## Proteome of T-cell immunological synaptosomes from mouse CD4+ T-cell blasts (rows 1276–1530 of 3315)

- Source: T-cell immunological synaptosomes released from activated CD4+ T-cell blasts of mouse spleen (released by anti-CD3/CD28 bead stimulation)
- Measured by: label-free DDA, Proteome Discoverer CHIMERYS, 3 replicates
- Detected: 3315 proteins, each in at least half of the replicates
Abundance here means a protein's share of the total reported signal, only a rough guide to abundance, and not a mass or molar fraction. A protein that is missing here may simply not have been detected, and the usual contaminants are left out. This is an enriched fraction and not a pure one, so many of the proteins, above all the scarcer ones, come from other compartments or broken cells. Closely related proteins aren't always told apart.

| Gene | Name | Share (ppm) |
| --- | --- | --- |
| Ykt6 | Synaptobrevin homolog YKT6 | 39 |
| Mpp7 | MAGUK p55 subfamily member 7 | 39 |
| Dhrs4 | Dehydrogenase/reductase SDR family member 4 | 39 |
| Aph1a | Gamma-secretase subunit APH-1A | 39 |
| Psmc6 | 26S proteasome regulatory subunit 10B | 39 |
| Ahctf1 | Protein ELYS | 39 |
| Mogs | Mannosyl-oligosaccharide glucosidase | 39 |
| Rab5a | Ras-related protein Rab-5A | 38 |
| Lars1 | Leucine--tRNA ligase, cytoplasmic | 38 |
| Cul5 | Cullin-5 | 38 |
| Hk2 | Hexokinase-2 | 38 |
| Dap3 | Small ribosomal subunit protein mS29 | 38 |
| Memo1 | Protein MEMO1 | 38 |
| Cd81 | CD81 antigen | 38 |
| Larp1 | La-related protein 1 | 38 |
| Stub1 | E3 ubiquitin-protein ligase CHIP | 38 |
| Smc2 | Structural maintenance of chromosomes protein 2 | 38 |
| Tmem43 | Transmembrane protein 43 | 38 |
| Ipcef1 | Interactor protein for cytohesin exchange factors 1 | 38 |
| Ahsa1 | Activator of 90 kDa heat shock protein ATPase homolog 1 | 38 |
| Metap2 | Methionine aminopeptidase 2 | 38 |
| Sqstm1 | Sequestosome-1 | 38 |
| Gfpt1 | Glutamine--fructose-6-phosphate aminotransferase [isomerizing] 1 | 38 |
| Snx12 | Sorting nexin-12 | 38 |
| Taok1 | Serine/threonine-protein kinase TAO1 | 38 |
| Glipr1 | Glioma pathogenesis-related protein 1 | 38 |
| Eif4a3 | Eukaryotic initiation factor 4A-III | 37 |
| Tap2 | Antigen peptide transporter 2 | 37 |
| Rhoh | Rho-related GTP-binding protein RhoH | 37 |
| Supt16h | FACT complex subunit SPT16 | 37 |
| RTRAF | RNA transcription, translation and transport factor protein | 37 |
| Smarcc2 | SWI/SNF complex subunit SMARCC2 | 37 |
| Mybbp1a | Myb-binding protein 1A | 37 |
| Cmpk1 | UMP-CMP kinase | 37 |
| Eif4g2 | Eukaryotic translation initiation factor 4 gamma 2 | 37 |
| Stat5a | Signal transducer and activator of transcription 5A | 37 |
| Scamp3 | Secretory carrier-associated membrane protein 3 | 37 |
| Pip5k1a | Phosphatidylinositol 4-phosphate 5-kinase type-1 alpha | 36 |
| Traf1 | TNF receptor-associated factor 1 | 36 |
| Ptk2b | Protein-tyrosine kinase 2-beta | 36 |
| Ndufa13 | NADH dehydrogenase [ubiquinone] 1 alpha subcomplex subunit 13 | 36 |
| H1-4 | Histone H1.4 | 36 |
| Myo18a | Unconventional myosin-XVIIIa | 36 |
| Rassf2 | Ras association domain-containing protein 2 | 36 |
| Naa40 | N-alpha-acetyltransferase 40 | 36 |
| Nfatc2 | Nuclear factor of activated T-cells, cytoplasmic 2 | 36 |
| Fbxl20 | F-box/LRR-repeat protein 20 | 36 |
| Psd4 | PH and SEC7 domain-containing protein 4 | 36 |
| Srrm1 | Serine/arginine repetitive matrix protein 1 | 36 |
| Slfn2 | Schlafen family member 2 | 36 |
| C2cd5 | C2 domain-containing protein 5 | 36 |
| Puf60 | Poly(U)-binding-splicing factor PUF60 | 36 |
| Ripor1 | Rho family-interacting cell polarization regulator 1 | 36 |
| Snx1 | Sorting nexin-1 | 36 |
| Nploc4 | Nuclear protein localization protein 4 homolog | 35 |
| Relt | Tumor necrosis factor receptor superfamily member 19L | 35 |
| Prdx3 | Thioredoxin-dependent peroxide reductase, mitochondrial | 35 |
| Gpc1 | Glypican-1 | 35 |
| Ncapd2 | Condensin complex subunit 1 | 35 |
| Rplp2 | Large ribosomal subunit protein P2 | 35 |
| Eif3h | Eukaryotic translation initiation factor 3 subunit H | 35 |
| Dok2 | Docking protein 2 | 35 |
| Eftud2 | 116 kDa U5 small nuclear ribonucleoprotein component | 35 |
| Tbxa2r | Thromboxane A2 receptor | 35 |
| Gipc1 | PDZ domain-containing protein GIPC1 | 35 |
| Vbp1 | Prefoldin subunit 3 | 35 |
| Set | Protein SET | 35 |
| Vwa5a | von Willebrand factor A domain-containing protein 5A | 35 |
| Ggt1 | Glutathione hydrolase 1 proenzyme | 35 |
| Npc1 | NPC intracellular cholesterol transporter 1 | 35 |
| Slc25a40 | Mitochondrial glutathione transporter SLC25A40 | 35 |
| Arhgef6 | Rho guanine nucleotide exchange factor 6 | 35 |
| Tcf20 | Transcription factor 20 | 34 |
| Senp3 | Sentrin-specific protease 3 | 34 |
| P04213 | T-cell receptor beta chain V region C5 | 34 |
| Pik3r1 | Phosphatidylinositol 3-kinase regulatory subunit alpha | 34 |
| Pef1 | Peflin | 34 |
| Mtarc2 | Mitochondrial amidoxime reducing component 2 | 34 |
| Bspry | B box and SPRY domain-containing protein | 34 |
| Ptprj | Receptor-type tyrosine-protein phosphatase eta | 34 |
| Dtymk | Thymidylate kinase | 34 |
| Cs | Citrate synthase, mitochondrial | 34 |
| Rexo2 | Oligoribonuclease, mitochondrial | 34 |
| Slc20a1 | Sodium-dependent phosphate transporter 1 | 34 |
| Mthfd1l | Monofunctional C1-tetrahydrofolate synthase, mitochondrial | 34 |
| Dennd1b | DENN domain-containing protein 1B | 34 |
| Slc12a2 | Solute carrier family 12 member 2 | 34 |
| Hdlbp | Vigilin | 33 |
| Depdc1b | DEP domain-containing protein 1B | 33 |
| Naca | Nascent polypeptide-associated complex subunit alpha, muscle-specific form | 33 |
| Sema4a | Semaphorin-4A | 33 |
| Pfas | Phosphoribosylformylglycinamidine synthase | 33 |
| Ap2a2 | AP-2 complex subunit alpha-2 | 33 |
| Sla2 | Src-like-adapter 2 | 33 |
| Oxct1 | Succinyl-CoA:3-ketoacid coenzyme A transferase 1, mitochondrial | 33 |
| Slk | STE20-like serine/threonine-protein kinase | 33 |
| Mcts1 | Malignant T-cell-amplified sequence 1 | 33 |
| Clcn5 | H(+)/Cl(-) exchange transporter 5 | 33 |
| Phf6 | PHD finger protein 6 | 33 |
| Mcm7 | DNA replication licensing factor MCM7 | 33 |
| Ptpn2 | Tyrosine-protein phosphatase non-receptor type 2 | 33 |
| Ap1m1 | AP-1 complex subunit mu-1 | 33 |
| Il2rb | Interleukin-2 receptor subunit beta | 33 |
| Neu3 | Sialidase-3 | 32 |
| Atpaf2 | ATP synthase mitochondrial F1 complex assembly factor 2 | 32 |
| Ttll12 | Tubulin--tyrosine ligase-like protein 12 | 32 |
| Serbp1 | SERPINE1 mRNA-binding protein 1 | 32 |
| Umps | Uridine 5'-monophosphate synthase | 32 |
| Lbr | Delta(14)-sterol reductase LBR | 32 |
| Ubl3 | Ubiquitin-like protein 3 | 32 |
| Cdc42se1 | CDC42 small effector protein 1 | 32 |
| Xrn1 | 5'-3' exoribonuclease 1 | 32 |
| Tbc1d15 | TBC1 domain family member 15 | 32 |
| Vps29 | Vacuolar protein sorting-associated protein 29 | 32 |
| Bst2 | Bone marrow stromal antigen 2 | 32 |
| Slc25a12 | Electrogenic aspartate/glutamate antiporter SLC25A12, mitochondrial | 32 |
| Rcc2 | Protein RCC2 | 32 |
| Nudt5 | ADP-sugar pyrophosphatase | 32 |
| Snf8 | Vacuolar-sorting protein SNF8 | 32 |
| Ap4e1 | AP-4 complex subunit epsilon-1 | 32 |
| Cyth4 | Cytohesin-4 | 32 |
| Gcat | 2-amino-3-ketobutyrate coenzyme A ligase, mitochondrial | 32 |
| Psmd5 | 26S proteasome non-ATPase regulatory subunit 5 | 32 |
| Ncaph | Condensin complex subunit 2 | 32 |
| Gtf3c1 | General transcription factor 3C polypeptide 1 | 31 |
| Pebp1 | Phosphatidylethanolamine-binding protein 1 | 31 |
| P04214 | T-cell receptor beta chain V region E1 | 31 |
| Pik3cd | Phosphatidylinositol 4,5-bisphosphate 3-kinase catalytic subunit delta isoform | 31 |
| Hnrnpa1 | Heterogeneous nuclear ribonucleoprotein A1 | 31 |
| Ppp1r12a | Protein phosphatase 1 regulatory subunit 12A | 31 |
| Adprh | ADP-ribosylhydrolase ARH1 | 31 |
| Mapk3 | Mitogen-activated protein kinase 3 | 31 |
| Chd1l | Chromodomain-helicase-DNA-binding protein 1-like | 31 |
| Tra2b | Transformer-2 protein homolog beta | 31 |
| Nom1 | Nucleolar MIF4G domain-containing protein 1 | 31 |
| Mcm4 | DNA replication licensing factor MCM4 | 31 |
| Cdk11b | Cyclin-dependent kinase 11B | 31 |
| Aldh18a1 | Delta-1-pyrroline-5-carboxylate synthase | 31 |
| Lag3 | Lymphocyte activation gene 3 protein | 31 |
| Hk1 | Hexokinase-1 | 31 |
| Nol11 | Nucleolar protein 11 | 31 |
| Gfm1 | Elongation factor G, mitochondrial | 31 |
| Psph | Phosphoserine phosphatase | 31 |
| Ipo11 | Importin-11 | 31 |
| Aarsd1 | Alanyl-tRNA editing protein Aarsd1 | 30 |
| Sigirr | Single Ig IL-1-related receptor | 30 |
| Myh14 | Myosin-14 | 30 |
| Cd96 | T-cell surface protein tactile | 30 |
| Gpx1 | Glutathione peroxidase 1 | 30 |
| Cbfb | Core-binding factor subunit beta | 30 |
| Elob | Elongin-B | 30 |
| Panx1 | Pannexin-1 | 30 |
| Gna11 | Guanine nucleotide-binding protein subunit alpha-11 | 30 |
| Ldlr | Low-density lipoprotein receptor | 30 |
| Card11 | Caspase recruitment domain-containing protein 11 | 30 |
| Snrpa1 | U2 small nuclear ribonucleoprotein A' | 30 |
| Dhx15 | ATP-dependent RNA helicase DHX15 | 30 |
| Prkcsh | Glucosidase 2 subunit beta | 30 |
| Ap1g1 | AP-1 complex subunit gamma-1 | 30 |
| Srsf6 | Serine/arginine-rich splicing factor 6 | 30 |
| P04212 | T-cell receptor beta chain V region LB2 | 30 |
| Exoc4 | Exocyst complex component 4 | 30 |
| Ptpn1 | Tyrosine-protein phosphatase non-receptor type 1 | 30 |
| Acadvl | Very long-chain specific acyl-CoA dehydrogenase, mitochondrial | 30 |
| Acat2 | Acetyl-CoA acetyltransferase, cytosolic | 30 |
| Pip5k1c | Phosphatidylinositol 4-phosphate 5-kinase type-1 gamma | 29 |
| Itih5 | Inter-alpha-trypsin inhibitor heavy chain H5 | 29 |
| Cd86 | T-lymphocyte activation antigen CD86 | 29 |
| Ly6e | Lymphocyte antigen 6E | 29 |
| Dgkd | Diacylglycerol kinase delta | 29 |
| Suclg2 | Succinate--CoA ligase [GDP-forming] subunit beta, mitochondrial | 29 |
| Cops4 | COP9 signalosome complex subunit 4 | 29 |
| Mlec | Malectin | 29 |
| Mtpn | Myotrophin | 29 |
| Svil | Supervillin | 29 |
| Srsf2 | Serine/arginine-rich splicing factor 2 | 29 |
| Gzma | Granzyme A | 29 |
| Cops7b | COP9 signalosome complex subunit 7b | 29 |
| Nipsnap2 | Protein NipSnap homolog 2 | 29 |
| Sltm | SAFB-like transcription modulator | 29 |
| Ganab | Neutral alpha-glucosidase AB | 29 |
| Nrdc | Nardilysin | 29 |
| Frs2 | Fibroblast growth factor receptor substrate 2 | 29 |
| Grap | GRB2-related adapter protein | 29 |
| Sptlc1 | Serine palmitoyltransferase 1 | 28 |
| Far1 | Fatty acyl-CoA reductase 1 | 28 |
| Nsfl1c | NSFL1 cofactor p47 | 28 |
| Csnk2b | Casein kinase II subunit beta | 28 |
| Vdac3 | Non-selective voltage-gated ion channel VDAC3 | 28 |
| Nlrc3 | Protein NLRC3 | 28 |
| Bccip | BRCA2 and CDKN1A-interacting protein | 28 |
| Cat | Catalase | 28 |
| Sec23b | Protein transport protein Sec23B | 28 |
| Map2k2 | Dual specificity mitogen-activated protein kinase kinase 2 | 28 |
| Numa1 | Nuclear mitotic apparatus protein 1 | 28 |
| Surf4 | Surfeit locus protein 4 | 28 |
| Srrm2 | Serine/arginine repetitive matrix protein 2 | 28 |
| Rab4b | Ras-related protein Rab-4B | 28 |
| Ap2s1 | AP-2 complex subunit sigma | 28 |
| Slc11a2 | Natural resistance-associated macrophage protein 2 | 28 |
| Plekhf2 | Pleckstrin homology domain-containing family F member 2 | 28 |
| Dag1 | Dystroglycan 1 | 28 |
| Tpd52l2 | Tumor protein D54 | 28 |
| Gmppa | Mannose-1-phosphate guanylyltransferase regulatory subunit alpha | 28 |
| Fkbp3 | Peptidyl-prolyl cis-trans isomerase FKBP3 | 28 |
| Uqcrc2 | Cytochrome b-c1 complex subunit 2, mitochondrial | 28 |
| Polr2b | DNA-directed RNA polymerase II subunit RPB2 | 27 |
| Sae1 | SUMO-activating enzyme subunit 1 | 27 |
| Smarca5 | SWI/SNF-related matrix-associated actin-dependent regulator of chromatin subfamily A member 5 | 27 |
| Fam107b | Protein FAM107B | 27 |
| Steap3 | Metalloreductase STEAP3 | 27 |
| Ube2c | Ubiquitin-conjugating enzyme E2 C | 27 |
| Zdhhc8 | Palmitoyltransferase ZDHHC8 | 27 |
| Slc23a2 | Solute carrier family 23 member 2 | 27 |
| Nfkb1 | Nuclear factor NF-kappa-B p105 subunit | 27 |
| Stk17b | Serine/threonine-protein kinase 17B | 27 |
| Cdk5rap3 | CDK5 regulatory subunit-associated protein 3 | 27 |
| Mlkl | Mixed lineage kinase domain-like protein | 27 |
| Psmd7 | 26S proteasome non-ATPase regulatory subunit 7 | 27 |
| Adam9 | Disintegrin and metalloproteinase domain-containing protein 9 | 27 |
| S100a10 | Protein S100-A10 | 27 |
| Crkl | Crk-like protein | 27 |
| Slc35f2 | Solute carrier family 35 member F2 | 27 |
| Gbp2 | Guanylate-binding protein 2 | 27 |
| Fbxo9 | F-box only protein 9 | 27 |
| Ppp1r16b | Protein phosphatase 1 regulatory inhibitor subunit 16B | 27 |
| Hspa1b | Heat shock 70 kDa protein 1B | 27 |
| Vti1b | Vesicle transport through interaction with t-SNAREs homolog 1B | 27 |
| Bub3 | Mitotic checkpoint protein BUB3 | 27 |
| Limd1 | LIM domain-containing protein 1 | 27 |
| Plxna1 | Plexin-A1 | 27 |
| Arl8b | ADP-ribosylation factor-like protein 8B | 26 |
| U2af2 | Splicing factor U2AF 65 kDa subunit | 26 |
| Edc4 | Enhancer of mRNA-decapping protein 4 | 26 |
| Aak1 | AP2-associated protein kinase 1 | 26 |
| Psmb10 | Proteasome subunit beta type-10 | 26 |
| Sdhb | Succinate dehydrogenase [ubiquinone] iron-sulfur subunit, mitochondrial | 26 |
| Il2rg | Cytokine receptor common subunit gamma | 26 |
| Prkch | Protein kinase C eta type | 26 |
| Usp4 | Ubiquitin carboxyl-terminal hydrolase 4 | 26 |
| Mug2 | Murinoglobulin-2 | 26 |
| Tnf | Tumor necrosis factor | 26 |
| Anp32b | Acidic leucine-rich nuclear phosphoprotein 32 family member B | 26 |
| Wdr48 | WD repeat-containing protein 48 | 26 |
| Fibp | Acidic fibroblast growth factor intracellular-binding protein | 26 |
| Uba7 | Ubiquitin-like modifier-activating enzyme 7 | 26 |
| Ccr5 | C-C chemokine receptor type 5 | 26 |
| Slco3a1 | Solute carrier organic anion transporter family member 3A1 | 26 |
| Eif4b | Eukaryotic translation initiation factor 4B | 26 |
| Ap1g2 | AP-1 complex subunit gamma-like 2 | 26 |
| Dnajb6 | DnaJ homolog subfamily B member 6 | 26 |
| Thap12 | 52 kDa repressor of the inhibitor of the protein kinase | 26 |
| Ada | Adenosine deaminase | 26 |
| Htatip2 | Protein HTATIP2 | 26 |
| Cyp51a1 | Lanosterol 14-alpha demethylase | 26 |